# Csprs – Component of Sp100-rs, Mus musculus [Q99388]

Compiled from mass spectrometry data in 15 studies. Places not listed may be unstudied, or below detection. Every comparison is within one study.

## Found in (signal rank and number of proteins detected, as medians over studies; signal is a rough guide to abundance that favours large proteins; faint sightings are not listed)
* spleen T cells: no. 1200 of 3300 (1 study)
* natural killer cells: no. 1500 of 4600 (2 studies, 1400 to 1600)
* T cells: no. 1700 of 3900 (2 studies, 420 to 3000)
* B cells: no. 2400 of 4700 (2 studies, 1400 to 3300)
* CD4+ T cells: no. 3000 of 7100 (3 studies, 2800 to 3200)
* lung tumor: no. 2800 of 5500 (1 study)
* preosteoclasts: no. 2800 of 5600 (1 study)
* Th2 cells: no. 4000 of 7100 (1 study)
* glomeruli: no. 5300 of 9700 (1 study)

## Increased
* fast food-mimicking diet vs low-fat diet, both at 22 °C for 24 weeks [liver of adult male mice]: 2.6-fold (n=6)

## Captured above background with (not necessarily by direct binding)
* Anxa1-Cre APEX2 pull-down vs Cre-negative control, Lrrk2 G2019S vehicle [streptavidin pull-downs of APEX2-biotinylated proteins from the striatum of adult mice with Anxa1-Cre-targeted dopamine axons]: quantified only in G2019S vehicle (n=3)